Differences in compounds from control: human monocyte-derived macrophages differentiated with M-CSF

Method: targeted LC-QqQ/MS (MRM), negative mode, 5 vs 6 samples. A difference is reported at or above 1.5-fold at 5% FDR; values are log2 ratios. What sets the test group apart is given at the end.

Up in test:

| name | log2 ratio | consistent replicates |
| --- | --- | --- |
| Citrulline | +2.0 | 5/5 |

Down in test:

| compound | log2 ratio | consistent replicates |
| --- | --- | --- |
| Inosine | -3.7 | 5/5 |
| Guanosine | -3.6 | 5/5 |
| Glutathione | -3.4 | 5/5 |
| Glucose 6-phosphate | -2.6 | 5/5 |
| Dihydroxyacetone phosphate | -2.5 | 5/5 |
| Sedoheptulose 7-phosphate | -2.5 | 5/5 |
| Glyceraldehyde 3-phosphate | -2.3 | 5/5 |
| Fumaric acid | -2.3 | 5/5 |
| Ribose 5-phosphate | -2.3 | 5/5 |
| Asparagine | -2.1 | 5/5 |
| Ribulose 5-phosphate | -1.8 | 5/5 |
| Hypoxanthine | -1.7 | 5/5 |
| Serine | -1.5 | 5/5 |
| Threonine | -1.5 | 5/5 |
| Methionine | -1.4 | 5/5 |
| Uracil | -1.3 | 5/5 |
| Glutamic acid | -1.2 | 5/5 |
| Tryptophan | -1.2 | 5/5 |
| Phenylalanine | -1.1 | 5/5 |
| Leucine | -0.9 | 5/5 |
| Tyrosine | -0.8 | 5/5 |

The comparison: Leishmania donovani infection (36 h) vs uninfected. Macrophages derived from human blood monocytes with M-CSF were infected with L. donovani promastigotes. After unbound parasites were removed, the cells were kept in culture for 36 hours and compared with uninfected macrophages of the same age. Inside macrophages the parasites become amastigotes, which draw nutrients such as purines and sugars from the host.

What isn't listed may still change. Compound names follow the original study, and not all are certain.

Intermediates of glycolysis and the pentose phosphate pathway are lower, including glucose 6-phosphate, sedoheptulose 7-phosphate, glyceraldehyde 3-phosphate, dihydroxyacetone phosphate and ribose 5-phosphate. Reduced glutathione is also lower. Inosine and guanosine remain strongly depleted, while citrulline is higher.